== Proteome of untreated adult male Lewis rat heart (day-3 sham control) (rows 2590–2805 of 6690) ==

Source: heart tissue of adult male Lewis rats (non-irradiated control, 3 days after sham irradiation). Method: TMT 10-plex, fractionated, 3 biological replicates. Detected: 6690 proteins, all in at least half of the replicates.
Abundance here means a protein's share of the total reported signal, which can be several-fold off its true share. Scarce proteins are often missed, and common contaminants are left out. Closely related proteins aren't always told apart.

{"Gene name": "Srsf2", "Protein name": "Serine/arginine-rich splicing factor 2", "Abundance (ppm)": 53}
{"Gene name": "Klhl22", "Protein name": "Kelch-like protein 22", "Abundance (ppm)": 53}
{"Gene name": "Ehbp1", "Protein name": "EH domain-binding protein 1", "Abundance (ppm)": 53}
{"Gene name": "Ubl4a", "Protein name": "Ubiquitin-like protein 4A", "Abundance (ppm)": 53}
{"Gene name": "Spr", "Protein name": "Sepiapterin reductase", "Abundance (ppm)": 53}
{"Gene name": "Iqsec1", "Protein name": "IQ motif and SEC7 domain-containing protein 1", "Abundance (ppm)": 53}
{"Gene name": "Plxna1", "Protein name": "Plexin A1", "Abundance (ppm)": 53}
{"Gene name": "Asl", "Protein name": "Argininosuccinate lyase", "Abundance (ppm)": 53}
{"Gene name": "Lrrc4b", "Protein name": "Leucine-rich repeat-containing protein 4B", "Abundance (ppm)": 53}
{"Gene name": "Rad50", "Protein name": "DNA repair protein RAD50", "Abundance (ppm)": 53}
{"Gene name": "Cdk5rap3", "Protein name": "CDK5 regulatory subunit-associated protein 3", "Abundance (ppm)": 53}
{"Gene name": "Cd300lg", "Protein name": "Cd300 molecule-like family member G", "Abundance (ppm)": 53}
{"Gene name": "Chmp2a", "Protein name": "Charged multivesicular body protein 2A", "Abundance (ppm)": 53}
{"Gene name": "Rnf114", "Protein name": "E3 ubiquitin-protein ligase RNF114", "Abundance (ppm)": 53}
{"Gene name": "Ndufaf5", "Protein name": "Arginine-hydroxylase NDUFAF5, mitochondrial", "Abundance (ppm)": 53}
{"Gene name": "Hyi", "Protein name": "Putative hydroxypyruvate isomerase", "Abundance (ppm)": 53}
{"Gene name": "Arpc5", "Protein name": "Actin-related protein 2/3 complex subunit 5", "Abundance (ppm)": 53}
{"Gene name": "Cyp20a1", "Protein name": "Cytochrome P450 20A1", "Abundance (ppm)": 53}
{"Gene name": "Snrnp40", "Protein name": "Small nuclear ribonucleoprotein U5 subunit 40", "Abundance (ppm)": 53}
{"Gene name": "Gpcpd1", "Protein name": "Glycerophosphocholine phosphodiesterase GPCPD1", "Abundance (ppm)": 53}
{"Gene name": "Eng", "Protein name": "Eng protein", "Abundance (ppm)": 53}
{"Gene name": "Rbpms2", "Protein name": "RNA binding protein, mRNA processing factor 2", "Abundance (ppm)": 53}
{"Gene name": "Tapbpl", "Protein name": "TAP binding protein-like (Predicted)", "Abundance (ppm)": 53}
{"Gene name": "Ppm1f", "Protein name": "Protein phosphatase 1F", "Abundance (ppm)": 53}
{"Gene name": "Ythdf3", "Protein name": "YTH N(6)-methyladenosine RNA-binding protein 3", "Abundance (ppm)": 53}
{"Gene name": "Nipbl", "Protein name": "Nipped-B protein", "Abundance (ppm)": 53}
{"Gene name": "Tex2", "Protein name": "Testis expressed gene 2", "Abundance (ppm)": 53}
{"Gene name": "Slc12a2", "Protein name": "Solute carrier family 12 member 2", "Abundance (ppm)": 53}
{"Gene name": "Zw10", "Protein name": "Centromere/kinetochore protein zw10 homolog", "Abundance (ppm)": 53}
{"Gene name": "Epb42", "Protein name": "Erythrocyte membrane protein band 4.2", "Abundance (ppm)": 53}
{"Gene name": "Llgl2", "Protein name": "LLGL2, scribble cell polarity complex component", "Abundance (ppm)": 53}
{"Gene name": "Nudt21", "Protein name": "Cleavage and polyadenylation specific factor 5", "Abundance (ppm)": 53}
{"Gene name": "Tbc1d13", "Protein name": "TBC1 domain family, member 13", "Abundance (ppm)": 53}
{"Gene name": "Myot", "Protein name": "Myotilin", "Abundance (ppm)": 53}
{"Gene name": "Cdc5l", "Protein name": "CDC5 cell division cycle 5-like (S. pombe)", "Abundance (ppm)": 53}
{"Gene name": "Gorasp2", "Protein name": "Golgi reassembly-stacking protein 2", "Abundance (ppm)": 53}
{"Gene name": "Car14", "Protein name": "Carbonic anhydrase 14", "Abundance (ppm)": 53}
{"Gene name": "Srsf5", "Protein name": "Serine/arginine-rich splicing factor 5", "Abundance (ppm)": 53}
{"Gene name": "Nfkb1", "Protein name": "Nuclear factor NF-kappa-B p105 subunit", "Abundance (ppm)": 53}
{"Gene name": "Dcaf8", "Protein name": "DDB1- and CUL4-associated factor 8", "Abundance (ppm)": 53}
{"Gene name": "Hddc3", "Protein name": "HD domain containing 3 (Predicted), isoform CRA_b", "Abundance (ppm)": 53}
{"Gene name": "Mob2", "Protein name": "MOB kinase activator 2", "Abundance (ppm)": 52}
{"Gene name": "Txndc5", "Protein name": "Thioredoxin domain-containing protein 5", "Abundance (ppm)": 52}
{"Gene name": "Ciapin1", "Protein name": "Anamorsin", "Abundance (ppm)": 52}
{"Gene name": "Nck1", "Protein name": "Cytoplasmic protein", "Abundance (ppm)": 52}
{"Gene name": "Cox20", "Protein name": "COX20 cytochrome C oxidase assembly factor", "Abundance (ppm)": 52}
{"Gene name": "Tmem201", "Protein name": "Transmembrane protein 201", "Abundance (ppm)": 52}
{"Gene name": "Fitm2", "Protein name": "Fat storage-inducing transmembrane protein 2", "Abundance (ppm)": 52}
{"Gene name": "Mogs", "Protein name": "Mannosyl-oligosaccharide glucosidase", "Abundance (ppm)": 52}
{"Gene name": "Twf1", "Protein name": "Twinfilin-1", "Abundance (ppm)": 52}
{"Gene name": "Nek7", "Protein name": "Serine/threonine-protein kinase Nek7", "Abundance (ppm)": 52}
{"Gene name": "Sun1", "Protein name": "Sad1 and UNC84 domain-containing 1", "Abundance (ppm)": 52}
{"Gene name": "Vcpip1", "Protein name": "Deubiquitinating protein VCPIP1", "Abundance (ppm)": 52}
{"Gene name": "Tmem70", "Protein name": "Similar to RIKEN cDNA 2210416J16 (Predicted), isoform CRA_b", "Abundance (ppm)": 52}
{"Gene name": "Cd93", "Protein name": "Complement component C1q receptor", "Abundance (ppm)": 52}
{"Gene name": "Zfp638", "Protein name": "Zinc finger protein 638", "Abundance (ppm)": 52}
{"Gene name": "Csnk2b", "Protein name": "Casein kinase II subunit beta", "Abundance (ppm)": 52}
{"Gene name": "Mat2b", "Protein name": "Methionine adenosyltransferase 2 subunit beta", "Abundance (ppm)": 52}
{"Gene name": "Arfgef1", "Protein name": "Brefeldin A-inhibited guanine nucleotide-exchange protein 1", "Abundance (ppm)": 52}
{"Gene name": "Ephb4", "Protein name": "EPH receptor B4", "Abundance (ppm)": 52}
{"Gene name": "Rars2", "Protein name": "Arginyl-tRNA synthetase 2, mitochondrial", "Abundance (ppm)": 52}
{"Gene name": "Fdx1", "Protein name": "Adrenodoxin, mitochondrial", "Abundance (ppm)": 52}
{"Gene name": "Itgav", "Protein name": "Integrin subunit alpha V", "Abundance (ppm)": 52}
{"Gene name": "Lamtor5", "Protein name": "Hepatitis B virus x interacting protein (Predicted), isoform CRA_a", "Abundance (ppm)": 52}
{"Gene name": "Dut", "Protein name": "Deoxyuridine 5'-triphosphate nucleotidohydrolase", "Abundance (ppm)": 52}
{"Gene name": "Thnsl2", "Protein name": "Threonine synthase-like 2", "Abundance (ppm)": 52}
{"Gene name": "Ppp2r5e", "Protein name": "Serine/threonine-protein phosphatase 2A 56 kDa regulatory subunit", "Abundance (ppm)": 52}
{"Gene name": "Ap2s1", "Protein name": "AP-2 complex subunit sigma", "Abundance (ppm)": 52}
{"Gene name": "Fsd1l", "Protein name": "Fibronectin type III and SPRY domain-containing 1-like", "Abundance (ppm)": 52}
{"Gene name": "Atl3", "Protein name": "Atlastin-3", "Abundance (ppm)": 52}
{"Gene name": "Rcc1l", "Protein name": "RCC1-like", "Abundance (ppm)": 52}
{"Gene name": "Ranbp1", "Protein name": "RAN-binding protein 1", "Abundance (ppm)": 52}
{"Gene name": "Arhgap18", "Protein name": "Rho GTPase activating protein 18 (Predicted), isoform CRA_a", "Abundance (ppm)": 52}
{"Gene name": "Steap3", "Protein name": "Metalloreductase STEAP3", "Abundance (ppm)": 52}
{"Gene name": "Vta1", "Protein name": "Similar to RIKEN cDNA 1110059P08", "Abundance (ppm)": 52}
{"Gene name": "Arhgap17", "Protein name": "Rho GTPase-activating protein 17", "Abundance (ppm)": 52}
{"Gene name": "Emc2", "Protein name": "ER membrane protein complex subunit 2", "Abundance (ppm)": 52}
{"Gene name": "Clic5", "Protein name": "Chloride intracellular channel protein 5", "Abundance (ppm)": 52}
{"Gene name": "Mrpl17", "Protein name": "Large ribosomal subunit protein bL17m", "Abundance (ppm)": 51}
{"Gene name": "Sipa1l2", "Protein name": "Signal-induced proliferation-associated 1-like protein 2", "Abundance (ppm)": 51}
{"Gene name": "Ppip5k2", "Protein name": "Diphosphoinositol pentakisphosphate kinase 2", "Abundance (ppm)": 51}
{"Gene name": "Gng12", "Protein name": "Guanine nucleotide-binding protein subunit gamma", "Abundance (ppm)": 51}
{"Gene name": "Erlec1", "Protein name": "Endoplasmic reticulum lectin 1", "Abundance (ppm)": 51}
{"Gene name": "Pdp2", "Protein name": "[Pyruvate dehydrogenase [acetyl-transferring]]-phosphatase 2, mitochondrial", "Abundance (ppm)": 51}
{"Gene name": "Gcc2", "Protein name": "GRIP and coiled-coil domain-containing protein 2", "Abundance (ppm)": 51}
{"Gene name": "S100a8", "Protein name": "Protein S100-A8", "Abundance (ppm)": 51}
{"Gene name": "Actl6a", "Protein name": "Actin-like 6A", "Abundance (ppm)": 51}
{"Gene name": "Mrpl10", "Protein name": "39S ribosomal protein L10, mitochondrial", "Abundance (ppm)": 51}
{"Gene name": "Pde4dip", "Protein name": "Myomegalin", "Abundance (ppm)": 51}
{"Gene name": "Ntn1", "Protein name": "Netrin-1", "Abundance (ppm)": 51}
{"Gene name": "Umps", "Protein name": "Uridine monophosphate synthetase", "Abundance (ppm)": 51}
{"Gene name": "Rasip1", "Protein name": "Ras interacting protein 1 (Predicted), isoform CRA_a", "Abundance (ppm)": 51}
{"Gene name": "Tbcd", "Protein name": "Tubulin folding cofactor D", "Abundance (ppm)": 51}
{"Gene name": "Banf1", "Protein name": "Barrier-to-autointegration factor", "Abundance (ppm)": 51}
{"Gene name": "Adprh", "Protein name": "ADP-ribosylhydrolase ARH1", "Abundance (ppm)": 51}
{"Gene name": "Ap3s2", "Protein name": "LOC683402 protein", "Abundance (ppm)": 51}
{"Gene name": "Hacd2", "Protein name": "Very-long-chain (3R)-3-hydroxyacyl-CoA dehydratase", "Abundance (ppm)": 51}
{"Gene name": "Micu1", "Protein name": "Calcium uptake protein 1, mitochondrial", "Abundance (ppm)": 51}
{"Gene name": "Shmt1", "Protein name": "Serine hydroxymethyltransferase", "Abundance (ppm)": 51}
{"Gene name": "Gapvd1", "Protein name": "GTPase-activating protein and VPS9 domains 1", "Abundance (ppm)": 51}
{"Gene name": "Pepd", "Protein name": "Xaa-Pro dipeptidase", "Abundance (ppm)": 51}
{"Gene name": "Ecm1", "Protein name": "Extracellular matrix protein 1", "Abundance (ppm)": 51}
{"Gene name": "Dad1", "Protein name": "Dolichyl-diphosphooligosaccharide--protein glycosyltransferase subunit DAD1", "Abundance (ppm)": 51}
{"Gene name": "Stk24", "Protein name": "Serine/threonine-protein kinase 24", "Abundance (ppm)": 51}
{"Gene name": "Afap1l1", "Protein name": "Actin filament-associated protein 1-like 1", "Abundance (ppm)": 51}
{"Gene name": "Erh", "Protein name": "ERH, mRNA-splicing and mitosis factor", "Abundance (ppm)": 51}
{"Gene name": "Kif2a", "Protein name": "Kinesin-like protein", "Abundance (ppm)": 51}
{"Gene name": "Inpp4a", "Protein name": "Type I inositol 3,4-bisphosphate 4-phosphatase", "Abundance (ppm)": 51}
{"Gene name": "Smpd4", "Protein name": "Sphingomyelin phosphodiesterase 4", "Abundance (ppm)": 51}
{"Gene name": "Snap29", "Protein name": "SNAP-29 protein", "Abundance (ppm)": 51}
{"Gene name": "Magohb", "Protein name": "Mago homolog B, exon junction complex subunit", "Abundance (ppm)": 50}
{"Gene name": "Arhgef6", "Protein name": "Rho guanine nucleotide exchange factor 6", "Abundance (ppm)": 50}
{"Gene name": "Lmod1", "Protein name": "Leiomodin-1", "Abundance (ppm)": 50}
{"Gene name": "Gnpat", "Protein name": "Dihydroxyacetone phosphate acyltransferase", "Abundance (ppm)": 50}
{"Gene name": "Gga1", "Protein name": "Golgi-associated, gamma adaptin ear-containing, ARF-binding protein 1", "Abundance (ppm)": 50}
{"Gene name": "Trappc6b", "Protein name": "Trafficking protein particle complex 6B", "Abundance (ppm)": 50}
{"Gene name": "Nup133", "Protein name": "Nucleoporin 133", "Abundance (ppm)": 50}
{"Gene name": "Sparc", "Protein name": "SPARC", "Abundance (ppm)": 50}
{"Gene name": "Cyth1", "Protein name": "Cyth1 protein", "Abundance (ppm)": 50}
{"Gene name": "LOC100911101", "Protein name": "Leucine-rich repeat-containing 10", "Abundance (ppm)": 50}
{"Gene name": "Tnik", "Protein name": "Similar to Traf2 and NCK interacting kinase, splice variant 4 (Predicted), isoform CRA_a", "Abundance (ppm)": 50}
{"Gene name": "LOC685067", "Protein name": "Guanylate binding protein 7", "Abundance (ppm)": 50}
{"Gene name": "Map2k3", "Protein name": "Map2k3 protein", "Abundance (ppm)": 50}
{"Gene name": "Prdx4", "Protein name": "Peroxiredoxin-4", "Abundance (ppm)": 50}
{"Gene name": "Galm", "Protein name": "Galactose mutarotase", "Abundance (ppm)": 50}
{"Gene name": "S100a9", "Protein name": "Protein S100-A9", "Abundance (ppm)": 50}
{"Gene name": "Fbln2", "Protein name": "Fibulin 2", "Abundance (ppm)": 50}
{"Gene name": "Pla2g6", "Protein name": "85/88 kDa calcium-independent phospholipase A2", "Abundance (ppm)": 50}
{"Gene name": "Chmp1a", "Protein name": "Charged multivesicular body protein 1A", "Abundance (ppm)": 50}
{"Gene name": "Timm8b", "Protein name": "Mitochondrial import inner membrane translocase subunit Tim8 B", "Abundance (ppm)": 50}
{"Gene name": "O46875", "Protein name": "MHC class Ib alpha chain", "Abundance (ppm)": 50}
{"Gene name": "Mesd", "Protein name": "LRP chaperone MESD", "Abundance (ppm)": 50}
{"Gene name": "Gsr", "Protein name": "Glutathione reductase", "Abundance (ppm)": 50}
{"Gene name": "Tsn", "Protein name": "Translin", "Abundance (ppm)": 50}
{"Gene name": "Urgcp", "Protein name": "Upregulator of cell proliferation", "Abundance (ppm)": 50}
{"Gene name": "F1LU03", "Protein name": "Uncharacterized protein", "Abundance (ppm)": 50}
{"Gene name": "Snrpb", "Protein name": "Small nuclear ribonucleoprotein-associated protein B", "Abundance (ppm)": 49}
{"Gene name": "Xrn1", "Protein name": "5'-3' exoribonuclease 1", "Abundance (ppm)": 49}
{"Gene name": "Sh3gl1", "Protein name": "Endophilin-A2", "Abundance (ppm)": 49}
{"Gene name": "Csrp2", "Protein name": "Cysteine and glycine-rich protein 2", "Abundance (ppm)": 49}
{"Gene name": "Mbnl1", "Protein name": "Muscleblind-like-splicing regulator 1", "Abundance (ppm)": 49}
{"Gene name": "Tppp3", "Protein name": "Tubulin polymerization-promoting protein family member 3", "Abundance (ppm)": 49}
{"Gene name": "Pfdn6", "Protein name": "H2-K region expressed gene 2, rat orthologue", "Abundance (ppm)": 49}
{"Gene name": "Chmp3", "Protein name": "Charged multivesicular body protein 3", "Abundance (ppm)": 49}
{"Gene name": "Phf5a", "Protein name": "PHD finger protein 5A", "Abundance (ppm)": 49}
{"Gene name": "Lrrfip1", "Protein name": "Leucine-rich repeat flightless-interacting protein 1", "Abundance (ppm)": 49}
{"Gene name": "Ppih", "Protein name": "Peptidyl-prolyl cis-trans isomerase", "Abundance (ppm)": 49}
{"Gene name": "Exoc3", "Protein name": "Exocyst complex component 3", "Abundance (ppm)": 49}
{"Gene name": "LOC100362432", "Protein name": "Mitochondrial import inner membrane translocase subunit TIM23", "Abundance (ppm)": 49}
{"Gene name": "Mark3", "Protein name": "MAP/microtubule affinity-regulating kinase 3", "Abundance (ppm)": 49}
{"Gene name": "Zfr", "Protein name": "Zinc finger RNA-binding protein", "Abundance (ppm)": 49}
{"Gene name": "Arhgap5", "Protein name": "Rho-GTPase-activating protein 5", "Abundance (ppm)": 49}
{"Gene name": "Rcn2", "Protein name": "Reticulocalbin-2", "Abundance (ppm)": 49}
{"Gene name": "Lemd2", "Protein name": "LEM domain containing 2", "Abundance (ppm)": 49}
{"Gene name": "Cntln", "Protein name": "Centlein", "Abundance (ppm)": 49}
{"Gene name": "Exosc10", "Protein name": "Exosome complex component 10", "Abundance (ppm)": 49}
{"Gene name": "Lamp2", "Protein name": "Lysosome-associated membrane glycoprotein 2", "Abundance (ppm)": 49}
{"Gene name": "Snrpb2", "Protein name": "RCG27500, isoform CRA_c", "Abundance (ppm)": 49}
{"Gene name": "Ahctf1", "Protein name": "AT hook-containing transcription factor 1", "Abundance (ppm)": 49}
{"Gene name": "Ssr4", "Protein name": "Translocon-associated protein subunit delta", "Abundance (ppm)": 49}
{"Gene name": "G6pdx", "Protein name": "Glucose-6-phosphate 1-dehydrogenase", "Abundance (ppm)": 49}
{"Gene name": "Purb", "Protein name": "Transcriptional activator protein Pur-beta", "Abundance (ppm)": 49}
{"Gene name": "Atp9b", "Protein name": "Probable phospholipid-transporting ATPase IIB", "Abundance (ppm)": 49}
{"Gene name": "Scyl2", "Protein name": "SCY1-like pseudokinase 2", "Abundance (ppm)": 49}
{"Gene name": "Gcsh", "Protein name": "Glycine cleavage system H protein, mitochondrial", "Abundance (ppm)": 49}
{"Gene name": "Arhgap31", "Protein name": "Cdc42 GTPase-activating protein (Predicted)", "Abundance (ppm)": 49}
{"Gene name": "Sec61b", "Protein name": "Protein transport protein Sec61 subunit beta", "Abundance (ppm)": 49}
{"Gene name": "Nup54", "Protein name": "Nuclear pore complex protein Nup54", "Abundance (ppm)": 49}
{"Gene name": "Mast2", "Protein name": "Microtubule-associated serine/threonine kinase 2", "Abundance (ppm)": 49}
{"Gene name": "Rraga", "Protein name": "Ras-related GTP-binding protein A", "Abundance (ppm)": 49}
{"Gene name": "Lancl2", "Protein name": "LanC lantibiotic synthetase component C-like 2 (Bacterial)", "Abundance (ppm)": 49}
{"Gene name": "Arhgef17", "Protein name": "Rho guanine nucleotide exchange factor 17", "Abundance (ppm)": 49}
{"Gene name": "Wdr45b", "Protein name": "WD repeat domain 45B", "Abundance (ppm)": 49}
{"Gene name": "Plpp3", "Protein name": "Phospholipid phosphatase 3", "Abundance (ppm)": 49}
{"Gene name": "Ralb", "Protein name": "Ras-related protein Ral-B", "Abundance (ppm)": 49}
{"Gene name": "Atp6v1d", "Protein name": "ATPase H+-transporting V1 subunit D", "Abundance (ppm)": 49}
{"Gene name": "C8a", "Protein name": "Complement C8 alpha chain", "Abundance (ppm)": 49}
{"Gene name": "Sdhd", "Protein name": "Succinate dehydrogenase [ubiquinone] cytochrome b small subunit, mitochondrial", "Abundance (ppm)": 49}
{"Gene name": "Emilin2", "Protein name": "Elastin microfibril interfacer 2", "Abundance (ppm)": 48}
{"Gene name": "Atg16l1", "Protein name": "Autophagy-related 16-like 1", "Abundance (ppm)": 48}
{"Gene name": "Stx5", "Protein name": "Syntaxin-5", "Abundance (ppm)": 48}
{"Gene name": "Fxn", "Protein name": "Frataxin, mitochondrial", "Abundance (ppm)": 48}
{"Gene name": "crp", "Protein name": "Pentaxin", "Abundance (ppm)": 48}
{"Gene name": "Dnajb12", "Protein name": "DnaJ (Hsp40) homolog, subfamily B, member 12", "Abundance (ppm)": 48}
{"Gene name": "Pcyox1l", "Protein name": "Pcyox1l protein", "Abundance (ppm)": 48}
{"Gene name": "Cox17", "Protein name": "COX17 cytochrome c oxidase copper chaperone", "Abundance (ppm)": 48}
{"Gene name": "Esam", "Protein name": "Endothelial cell-selective adhesion molecule", "Abundance (ppm)": 48}
{"Gene name": "Ttll12", "Protein name": "Tubulin tyrosine ligase-like 12", "Abundance (ppm)": 48}
{"Gene name": "Tbc1d15", "Protein name": "TBC1 domain family, member 15", "Abundance (ppm)": 48}
{"Gene name": "Mrps16", "Protein name": "Mitochondrial ribosomal protein S16", "Abundance (ppm)": 48}
{"Gene name": "Cdk5rap1", "Protein name": "Mitochondrial tRNA methylthiotransferase CDK5RAP1", "Abundance (ppm)": 48}
{"Gene name": "Tamm41", "Protein name": "Phosphatidate cytidylyltransferase, mitochondrial", "Abundance (ppm)": 48}
{"Gene name": "Naprt", "Protein name": "Nicotinate phosphoribosyltransferase", "Abundance (ppm)": 48}
{"Gene name": "Efemp1", "Protein name": "EGF-containing fibulin-like extracellular matrix protein 1", "Abundance (ppm)": 48}
{"Gene name": "Osbpl8", "Protein name": "Oxysterol-binding protein", "Abundance (ppm)": 48}
{"Gene name": "Hm13", "Protein name": "Histocompatibility 13 (Predicted), isoform CRA_d", "Abundance (ppm)": 48}
{"Gene name": "Snu13", "Protein name": "NHP2-like protein 1", "Abundance (ppm)": 48}
{"Gene name": "Pir", "Protein name": "Pirin", "Abundance (ppm)": 48}
{"Gene name": "Pptc7", "Protein name": "PTC7 protein phosphatase homolog", "Abundance (ppm)": 48}
{"Gene name": "Pck2", "Protein name": "Pck2 protein", "Abundance (ppm)": 48}
{"Gene name": "Tgfb1i1", "Protein name": "Transforming growth factor beta-1-induced transcript 1 protein", "Abundance (ppm)": 48}
{"Gene name": "Chchd2", "Protein name": "Coiled-coil-helix-coiled-coil-helix domain containing 2", "Abundance (ppm)": 48}
{"Gene name": "Gnai3", "Protein name": "Guanine nucleotide-binding protein G(i) subunit alpha-3", "Abundance (ppm)": 48}
{"Gene name": "Thoc2", "Protein name": "THO complex 2", "Abundance (ppm)": 48}
{"Gene name": "B0BNC9", "Protein name": "Quinone oxidoreductase-like protein 2", "Abundance (ppm)": 48}
{"Gene name": "Hdgfl3", "Protein name": "Hepatoma-derived growth factor-related protein 3", "Abundance (ppm)": 48}
{"Gene name": "Mrps10", "Protein name": "28S ribosomal protein S10, mitochondrial", "Abundance (ppm)": 48}
{"Gene name": "Fn3k", "Protein name": "Fructosamine 3 kinase", "Abundance (ppm)": 48}
{"Gene name": "Bub3", "Protein name": "BUB3 mitotic checkpoint protein", "Abundance (ppm)": 47}
{"Gene name": "Nit1", "Protein name": "Deaminated glutathione amidase", "Abundance (ppm)": 47}
{"Gene name": "Tra2b", "Protein name": "Transformer-2 protein homolog beta", "Abundance (ppm)": 47}
{"Gene name": "LOC103690005", "Protein name": "RCG53953, isoform CRA_a", "Abundance (ppm)": 47}
{"Gene name": "Tapt1", "Protein name": "Transmembrane anterior posterior transformation 1", "Abundance (ppm)": 47}
{"Gene name": "Paip1", "Protein name": "Poly(A)-binding protein-interacting protein 1", "Abundance (ppm)": 47}
{"Gene name": "Actbl2", "Protein name": "Actin, beta-like 2", "Abundance (ppm)": 47}
{"Gene name": "Homer3", "Protein name": "Homer protein homolog 3", "Abundance (ppm)": 47}